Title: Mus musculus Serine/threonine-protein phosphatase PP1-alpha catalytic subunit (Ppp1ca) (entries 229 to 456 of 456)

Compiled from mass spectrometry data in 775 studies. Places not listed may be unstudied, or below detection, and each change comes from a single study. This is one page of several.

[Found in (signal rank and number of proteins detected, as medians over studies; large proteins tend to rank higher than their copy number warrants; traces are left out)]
• synovial fluid cells; no. 900 of 3100 (1 study)
• gastrocnemius muscle; no. 890 of 3000 (4 studies, 370 to 1300)
• reticulocytes; no. 730 of 2000 (1 study)
• epididymal white adipose tissue; no. 1100 of 4600 (4 studies, 440 to 1700)
• kidney cortex; no. 690 of 1800 (1 study)
• retina; no. 1100 of 4500 (12 studies, middle half 800 to 1700)
• Paneth cells; no. 1100 of 4600 (1 study)
• thoracic aorta; no. 1500 of 7900 (1 study)
• full-grown oocytes; no. 950 of 3200 (2 studies, 940 to 960)
• spermatogonia; no. 1300 of 5900 (2 studies, 1300 to 1400)
• T-cell blasts; no. 1100 of 4100 (1 study)
• extensor digitorum longus muscle; no. 700 of 1600 (1 study)
• distal colon; no. 1300 of 6000 (1 study)
• lymph node fibroblastic reticular cells; no. 910 of 2800 (1 study)
• proximal colon; no. 1300 of 5900 (1 study)
• hepatocytes; no. 1400 of 6600 (3 studies, 1300 to 3600)
• saliva; no. 920 of 2700 (1 study)
• muscle; no. 1000 of 3500 (2 studies, 580 to 1500)
• colon; no. 1000 of 3400 (11 studies, middle half 960 to 1200)
• spermatocytes; no. 1500 of 7000 (1 study)
• lens; no. 990 of 3100 (2 studies, 960 to 1000)
• circle of Willis; no. 1200 of 4000 (1 study)
• cortical GFP-negative cells; no. 1200 of 3900 (2 studies, 1100 to 1200)
• tear fluid; no. 670 of 1300 (2 studies, 440 to 900)
• astrocytes; no. 1500 of 6800 (2 studies, 1100 to 1900)
• aorta; no. 1200 of 4000 (4 studies, 490 to 1900)
• trachea; no. 680 of 1300 (1 study)
• cecum; no. 1200 of 4200 (1 study)
• sciatic nerve; no. 1200 of 3900 (4 studies, 200 to 1800)
• oocytes; no. 1000 of 2800 (6 studies, 420 to 1100)
• small intestine; no. 1500 of 6000 (2 studies, 1400 to 1600)
• cerebral microvessels; no. 930 of 2300 (1 study)
• preMegE bone marrow progenitors; no. 1300 of 4200 (1 study)
• colon crypt stem cells; no. 780 of 1600 (1 study)
• preCFU-E bone marrow progenitors; no. 1300 of 4400 (1 study)
• EpH4 cells; no. 830 of 1800 (1 study)
• dorsal root ganglion macrophages; no. 840 of 1900 (1 study)
• hippocampal CA pyramidal cell layer; no. 1200 of 3800 (1 study)
• colon absorptive progenitor cells; no. 830 of 1600 (1 study)
• heart left ventricle; no. 1200 of 3500 (6 studies, 610 to 2000)
• hippocampal slice culture; no. 870 of 1800 (1 study)
• peripheral nerve; no. 1100 of 2900 (1 study)
• mixed forebrain culture; no. 1200 of 3300 (1 study)
• heart; no. 1300 of 3800 (26 studies, middle half 970 to 1500)
• cochlea; no. 830 of 1500 (1 study)
• colon enterocytes; no. 830 of 1500 (1 study)
• flexor digitorum brevis muscle; no. 880 of 1700 (1 study)
• tibialis anterior muscle; no. 970 of 2000 (3 studies, 660 to 1100)
• liver; no. 1500 of 4800 (78 studies, middle half 1200 to 1900)
• cecal submucosal edema; no. 1000 of 2100 (1 study)
• pulmonary artery smooth muscle cells; no. 1000 of 2200 (1 study)
• spinal cord; no. 1300 of 3300 (5 studies, 400 to 2100)
• ovary; no. 1900 of 6900 (2 studies, 870 to 2800)
• Th17 cells; no. 1500 of 4600 (2 studies, 890 to 2100)
• muscle-tendon junction; no. 1300 of 3400 (1 study)
• testis; no. 2000 of 7200 (5 studies, 600 to 3300)
• colon secretory progenitor cells; no. 790 of 1100 (1 study)
• caudate putamen; no. 920 of 1500 (1 study)
• rectus femoris muscle; no. 1300 of 2700 (1 study)
• cultured hippocampal neurons; no. 1700 of 4400 (1 study)
• nucleus pulposus; no. 1600 of 4300 (1 study)
• aortic root; no. 1300 of 2400 (1 study)
• colon epithelial cells; no. 1800 of 4700 (4 studies, 560 to 3700)
• granulosa cells; no. 1500 of 3200 (1 study)
• type II pneumocytes; no. 1100 of 1600 (1 study)
• brain endothelial cells; no. 1600 of 3100 (5 studies, 240 to 1800)
• dentate gyrus granule cell layer; no. 1800 of 3700 (1 study)
• lineage-negative bone marrow cells; no. 1900 of 4000 (1 study)
• lens fiber cells; no. 1500 of 2400 (1 study)
• kidney (Mus musculus with Mouse kidney parvovirus); no. 1400 of 2100 (1 study)
• dentate gyrus; no. 2100 of 4700 (1 study)
• embryo head; no. 2700 of 7400 (1 study)
• osteoclasts; no. 1900 of 3400 (1 study)
• cortical astrocytes; no. 2600 of 6500 (1 study)
• thalamus; no. 3000 of 8800 (1 study)
• gastric epithelial cells; no. 2200 of 4400 (1 study)
• cardiomyocytes; no. 2600 of 5800 (2 studies, 1900 to 3300)
• superior mesenteric artery; no. 1700 of 2400 (1 study)
• NSC-34 cells; no. 2900 of 6300 (1 study)
• N9 microglia; no. 3000 of 6300 (1 study)
• ventral tegmental area; no. 2200 of 3200 (1 study)
• intestinal crypts; no. 2400 of 3800 (2 studies, 2100 to 2800)
• MH22a cells; no. 3200 of 6300 (1 study)
• B16-F10 cells; no. 4200 of 7400 (1 study)
• colon epithelium (Mus musculus with Citrobacter rodentium); no. 3900 of 6300 (1 study)

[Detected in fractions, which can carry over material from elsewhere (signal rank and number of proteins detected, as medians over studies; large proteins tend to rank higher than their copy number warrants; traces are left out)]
• embryonic stem cells, nuclear extract; no. 76 of 3200 (2 studies, 73 to 80)
• C2C12 cells, nucleus; no. 130 of 5800 (1 study)
• epiblast stem cells, chromatin; no. 170 of 4000 (1 study)
• 3T3-J2 fibroblasts, culture medium; no. 89 of 1100 (1 study)
• embryonic stem cells, nucleus; no. 220 of 4200 (3 studies, 160 to 330)
• early differentiated embryonic stem cells, chromatin; no. 230 of 4200 (1 study)
• dermal microvascular endothelial cells, extracellular vesicles; no. 220 of 3300 (1 study)
• T-cell blasts, T-cell immunological synaptosomes; no. 230 of 3300 (1 study)
• MIN6 cells, culture medium; no. 130 of 1100 (1 study)
• embryonic stem cells, chromatin; no. 260 of 3400 (6 studies, 160 to 490)
• hippocampus, FACS-sorted mossy fiber synaptosomes; no. 240 of 2400 (1 study)
• lung, extracellular vesicles; no. 260 of 2600 (1 study)
• E0771 LM2 cells, plasma membrane; no. 300 of 3300 (1 study)
• embryonic stem cells, cytosol; no. 300 of 3300 (1 study)
• cytotoxic T cells, extracellular vesicles; no. 190 of 1100 (2 studies, 120 to 250)
• C2C12 cells, cytoplasm; no. 480 of 6900 (1 study)
• Neuro-2a cells, insoluble fraction; no. 170 of 800 (1 study)
• embryonic fibroblasts, cytoplasm; no. 270 of 2000 (1 study)
• reprogrammed hepatocytes, culture medium; no. 250 of 1700 (1 study)
• cultured cancer cell lines, extracellular vesicles; no. 240 of 1400 (1 study)
• brain endothelial cells, culture medium; no. 290 of 2000 (1 study)
• pancreatic cancer cells, culture medium; no. 340 of 2800 (1 study)
• lung, nuclear extract; no. 560 of 7400 (1 study)
• splenic dendritic cells, plasma membrane; no. 250 of 1400 (1 study)
• pluripotent stem cells, chromatin; no. 510 of 5600 (1 study)
• brain endothelial cells, extracellular vesicles; no. 490 of 4900 (1 study)
• T-cell blasts, exosomes; no. 390 of 3100 (1 study)
• embryonic fibroblasts, membranes; no. 430 of 3700 (1 study)
• embryonic fibroblasts, chromatin gradient fraction 4; no. 310 of 1900 (1 study)
• MH-S cells, extracellular vesicles; no. 470 of 4300 (1 study)
• 4T1 cells, big extracellular vesicles; no. 180 of 620 (1 study)
• astrocytes, culture medium; no. 430 of 3400 (1 study)
• cortical neuron neurites, neurites; no. 510 of 4500 (1 study)
• stem cells, chromatin; no. 500 of 4300 (1 study)
• synaptosomes; no. 420 of 3000 (1 study)
• MC38 cells, culture medium; no. 320 of 1800 (1 study)
• bone marrow, cytoplasm; no. 660 of 7300 (1 study)
• spinal cord, insoluble fraction; no. 480 of 3800 (1 study)
• liver, extracellular matrix; no. 420 of 2800 (1 study)
• SCLC cells, extracellular vesicles; no. 380 of 2300 (1 study)
• liver, nucleus; no. 420 of 2800 (1 study)
• GT1-7 cells, mitochondria; no. 480 of 3400 (1 study)
• striatum, synaptic membranes; no. 450 of 3000 (1 study)
• cortical cultures, culture medium (Mus musculus with Human alphaherpesvirus 1); no. 430 of 2600 (1 study)
• 4T1 cells, extracellular vesicles; no. 290 of 1100 (1 study)
• brain, mitochondria; no. 420 of 2400 (1 study)
• embryonic fibroblasts, chromatin gradient fraction 3; no. 280 of 990 (1 study)
• brain, membranes; no. 430 of 2300 (2 studies, 310 to 550)
• cytotoxic T cells, culture medium; no. 290 of 1000 (1 study)
• embryonic fibroblasts, chromatin gradient fraction 2; no. 400 of 1900 (1 study)
• MC3T3-E1 cells, matrix vesicles; no. 370 of 1600 (1 study)
• striatum, synaptosomes; no. 820 of 7800 (1 study)
• skeletal muscle, cytosol; no. 360 of 1500 (1 study)
• J774 macrophages, light membranes; no. 530 of 3100 (1 study)
• GT1-7 cells, light organelle pellet; no. 580 of 3500 (1 study)
• brain, myelin; no. 400 of 1600 (1 study)
• cerebral cortex, synaptoneurosomes; no. 960 of 8600 (1 study)
• iKras PDAC cells, OOPS organic phase; no. 530 of 2600 (1 study)
• bone marrow-derived macrophages, phagosomes; no. 480 of 2100 (1 study)
• hippocampus, synaptosomes; no. 740 of 5000 (3 studies, 260 to 1300)
• 8661 pancreatic cancer cells, culture medium; no. 560 of 2600 (1 study)
• cortical neurons, membranes; no. 500 of 2100 (1 study)
• liver, cytoplasm; no. 950 of 6600 (1 study)
• 9091 pancreatic cancer cells, culture medium; no. 610 of 2700 (1 study)
• pancreas, soluble fraction; no. 740 of 4000 (1 study)
• bone marrow, membranes; no. 1100 of 8500 (1 study)
• brain, nucleus; no. 650 of 3100 (1 study)
• forebrain excitatory neurons, nucleus; no. 550 of 2100 (1 study)
• RAW264.7 cells, phagosomes; no. 640 of 2800 (1 study)
• neocortex, 80S ribosomes; no. 580 of 2200 (1 study)
• gonadal white adipocytes, culture medium; no. 1000 of 6900 (1 study)
• liver, pericentric heterochromatin; no. 560 of 2100 (1 study)
• hippocampus, P2 membrane fraction; no. 660 of 2900 (1 study)
• hippocampus, cytosol; no. 1100 of 7800 (1 study)
• striatum synaptosomes, synaptosomes; no. 640 of 2500 (1 study)
• brain, pericentric heterochromatin; no. 680 of 2800 (1 study)
• cortical cultures, culture medium; no. 630 of 2500 (1 study)
• iKras PDAC cells, RNA-bound proteins (OOPS interface); no. 600 of 2200 (1 study)
• liver, nuclear extract; no. 1100 of 6500 (1 study)
• kidney, nuclear extract; no. 1100 of 7200 (1 study)
• cerebral cortex, cytosol; no. 1200 of 8200 (1 study)
• induced regulatory T cells, cell surface; no. 690 of 2400 (1 study)
• prefrontal cortex, synaptic membranes; no. 810 of 3100 (1 study)
• brain and spinal cord, myelin; no. 970 of 4400 (1 study)
• frontal cortex, synaptosomes; no. 860 of 3100 (1 study)
• cerebral cortex, synaptosomes; no. 1300 of 6400 (2 studies, 1100 to 1400)
• brown adipose tissue, mitochondria; no. 1100 of 4300 (1 study)
• cortical neuron soma, soma; no. 1300 of 5800 (1 study)
• brain, synaptoneurosomes; no. 1200 of 4300 (1 study)
• brain microvessels, microvascular fragments; no. 2100 of 9100 (1 study)

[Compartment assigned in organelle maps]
• nucleus; liver, RAW264.7 cells

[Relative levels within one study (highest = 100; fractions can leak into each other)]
• blastocyst 100, morula 67, germinal vesicle oocytes 56, 4-cell embryo 54, down to 1-cell embryo 41
• spleen 100, thymus 84, lung 61, kidney 27
• brain 100, bone marrow 72, lung 71, gonadal adipose tissue 68, down to small intestine 24
• fractions of 4T1 cells: small extracellular vesicles 100, large extracellular vesicles 100, blebbisomes 89, 2800 g pellet 46, down to motile vesicles 37

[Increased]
• low-quality vs standard-quality feeder layer, medium at 16 h [conditioned medium of lethally irradiated mouse 3T3-J2 fibroblast feeder cells]: 1.7× (n=3)
• trametinib plus nintedanib (3 days) vs untreated [secreted proteins in concentrated culture supernatant of mouse 9091 pancreatic cancer cells]: 1.5× (n=3)
• blastocyst vs full-grown oocyte [blastocysts from C57BL/6J female x PWK/PhJ male mice, cultured in vitro from 8-cell embryos vs full-grown oocytes of C57BL/6J female mice]: 1.7× (n=2)
• Stard7 intestinal epithelial knockout vs Stard7 floxed control, in Apc+/Min mice [intestinal crypts from 100-day-old Apc+/Min mice]: 1.8× (n=5)
• unilateral ureteral obstruction vs sham operation [kidney of adult mice]: 1.6× (n=5)
• postnatal day 15 vs day 10 [oocytes isolated from mouse ovaries]: 1.7× (n=6)
• Mov10l1 conditional knockout vs littermate control [testes of adult mice]: 1.5× (n=5)

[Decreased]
• mTOR inhibitor (5 days) vs normal E4.5 [single pre-implantation mouse embryos]: 1.6× (n=4)
• 12 weeks high-fat diet vs chow diet, in wild type [brown adipose tissue of mice]: 1.3× (n=4)
• cardiac-specific Cox10 knockout vs wild type [heart of young mice]: 1.5× (n=5)
• bleomycin vs saline, in Vcan heterozygous mice [lung tissue of mice]: 1.9× (n=3)

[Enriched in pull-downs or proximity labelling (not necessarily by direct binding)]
• anti-Menin pull-down vs control IgG pull-down [cerebral cortex of E18.5 mouse embryos]: 25× (n=2)
• Myc-BirA*-TRIM9 deltaRING pull-down vs Myc-BirA* alone [streptavidin pull-downs of biotinylated proteins from cultured mouse embryonic cortical neurons]: 2.1× (n=2)
• Myc-BirA*-TRIM67 deltaRING pull-down vs Myc-BirA* alone [streptavidin pull-downs of biotinylated proteins from cultured mouse embryonic cortical neurons]: 2.2× (n=2)
• 10 µM sterculic acid vs vehicle, both after 100 ng/mL LPS for 24 h [streptavidin pull-downs of biotin-tetrazine clicked proteins from mouse DC2.4 dendritic cells]: 2.2× (n=3)
• microcystin-LR beads vs empty beads, double knockout cells [microcystin-LR bead pull-downs from mouse embryonic fibroblasts]: 12× (n=3)
• FLAG-Eif4a2 PTC pull-down vs empty FLAG vector [anti-FLAG pull-downs from Eif4a2-knockout mouse embryonic stem cells]: 4.2× (n=3)
• KLF5 antibody pull-down vs IgG control [anti-KLF5 and control IgG immunoprecipitations from mouse E14 embryonic stem cells]: 53× (n=3)
• anti-SPOCD1 IP from K464A mutant testes vs control rabbit serum IP [immunoprecipitates from E16.5 foetal testes of mice]: 6.6× (n=3)
• anti-TPR IP vs control rabbit serum IP [immunoprecipitates from wild-type E16.5 foetal testes of mice]: 3.8× (n=3)
• TRF2 ChIP vs IgG ChIP [ChIP pull-downs of crosslinked chromatin from mouse liver]: 6.4× (n=4)
• Advillin-Cre TurboID vs Cre-negative control, both given biotin water [streptavidin pull-downs from plantar paw skin of adult mice fed biotin water]: 2× (n=9)
• 3XFLAG-YAP pull-down vs 3XFLAG-Ruby pull-down [anti-FLAG pull-downs from conditionally immortalized mouse podocytes (hsMPs) expressing 3XFLAG-tagged protein]: quantified only in YAP bait (n=5)
• 3XFLAG-TAZ pull-down vs 3XFLAG-Ruby pull-down [anti-FLAG pull-downs from conditionally immortalized mouse podocytes (hsMPs) expressing 3XFLAG-tagged protein]: quantified only in TAZ bait (n=5)
• R3 peptide pull-down vs A3 control peptide pull-down [pull-downs with biotinylated peptides from sciatic nerve axoplasm of mice]: quantified only in R3 peptide (n=3)

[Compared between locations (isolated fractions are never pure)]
• MoVes vs small EVs [extracellular vesicles from mouse 4T1 breast cancer cells]: 2.2× lower (n=3)
• MoVes vs large EVs [extracellular vesicles from mouse 4T1 breast cancer cells]: 2.9× lower (n=3)
• cerebellum vs hippocampus, males [Mus musculus synaptic membranes]: 2× lower (n=4)
• cerebellum vs frontal cortex [Mus musculus]: 2× lower (n=8)
• GFP-positive interneurons vs GFP-negative cells, both from sham mice [Mus musculus]: 3.1× lower (n=6)
• GFP-positive interneurons vs GFP-negative cells, both sham [Mus musculus]: 3.8× lower (n=6)
• kidney vs brain [Mus musculus]: 1.5× lower (n=2)
• kidney vs liver, ZT10 [Mus musculus nuclear extract]: 1.5× higher (n=3)
• liver vs brain [Mus musculus]: 1.6× lower (n=2)
• lung vs kidney [Mus musculus]: 2× higher (n=3)
• lung vs liver [Mus musculus membranes]: 1.8× higher (n=3)
• lung vs liver, ZT7 [Mus musculus nuclear extract]: 1.9× higher (n=3)
• lung vs liver, ZT10 [Mus musculus nuclear extract]: 1.9× higher (n=3)
• mesangial cells vs endothelial cells [Mus musculus]: 1.6× higher (n=5)
• nucleus vs whole cell input [mouse neural stem cells]: 1.9× higher (n=4)
• nucleus vs cytosol [mouse neural stem cells]: 1.6× higher (n=4)
• TIS vs parental cell lysate [Mus musculus T-cell blasts]: 13× higher (n=3)
• exosomes vs parental cell lysate [Mus musculus T-cell blasts]: 9.7× higher (n=3)
• exosomes vs parental cell lysate [Mus musculus T-cell blasts]: 2.8× higher (n=3)

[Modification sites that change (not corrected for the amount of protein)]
• S2 phosphorylation (P62137): 32 °C vs 37 °C, both in 350 mOsm/l medium [quiescent primary lung fibroblasts from mice, grown to confluence in culture]: 1.7× higher (n=2)
• T320 phosphorylation (P62137): etoposide (0.5 µM, 4 h) vs untreated [mouse embryonic stem cells grown in SILAC medium]: 1.6× lower (n=2)
• Y306 phosphotyrosine (P62137): Fgfr2 lacking exon 18 vs full-length Fgfr2 [mouse NMuMG mammary epithelial cells stably expressing the indicated construct]: 1.9× lower (n=3)